== Distant non-tumour liver from hepatocellular carcinoma patients with and without early recurrence ==

Patients with hepatocellular carcinoma underwent a first liver resection, and non-tumour liver taken more than 5 cm from the tumour edge was profiled by iTRAQ. Patients were grouped by whether the cancer recurred within two years of surgery. The comparison asks whether liver far from the tumour already differs in patients who go on to relapse.

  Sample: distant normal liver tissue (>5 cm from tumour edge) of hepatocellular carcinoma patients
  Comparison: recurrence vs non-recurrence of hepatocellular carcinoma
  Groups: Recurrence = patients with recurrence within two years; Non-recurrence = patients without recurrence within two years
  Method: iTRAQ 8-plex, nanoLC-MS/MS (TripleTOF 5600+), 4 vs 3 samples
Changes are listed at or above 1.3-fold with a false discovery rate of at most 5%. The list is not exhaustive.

Of 1943 proteins compared, 10 were higher and 9 lower in “Recurrence” than in “Non-recurrence”.

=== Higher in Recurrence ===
gene name,protein,fold change
ALB,Albumin,3.6x
APOA2,Apolipoprotein A-II,2.2x
ALDH1A1,Aldehyde dehydrogenase 1A1,1.9x
PSMA6,Proteasome subunit alpha type-6,1.8x
ARG1,Arginase-1,1.8x
PSMA5,Proteasome subunit alpha type-5,1.8x
GCSH,"Glycine cleavage system H protein, mitochondrial",1.7x
FBP1,"Fructose-1,6-bisphosphatase 1",1.7x
PSMB7,Proteasome subunit beta type-7,1.7x
RPS12,Small ribosomal subunit protein eS12,1.6x

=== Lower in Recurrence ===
symbol,description,fold change
NES,Nestin,4.8x
GPT2,Alanine aminotransferase 2,2.7x
MT1X,Metallothionein-1X,2.5x
KNG1,Kininogen-1,1.9x
GOT2,"Aspartate aminotransferase, mitochondrial",1.9x
PRDX3,"Thioredoxin-dependent peroxide reductase, mitochondrial",1.9x
MTHFS,5-formyltetrahydrofolate cyclo-ligase,1.9x
ERH,Enhancer of rudimentary homolog,1.9x
POFUT1,GDP-fucose protein O-fucosyltransferase 1,1.4x

Three proteasome core subunits (PSMA5, PSMA6, PSMB7) are higher in the recurrence group, alongside hepatocyte metabolic enzymes such as ARG1, FBP1 and ALDH1A1. Each group is a different set of patients, so background liver disease and individual variation may contribute. Albumin, apolipoprotein A-II and kininogen are also plasma proteins, so differences in retained blood could affect them.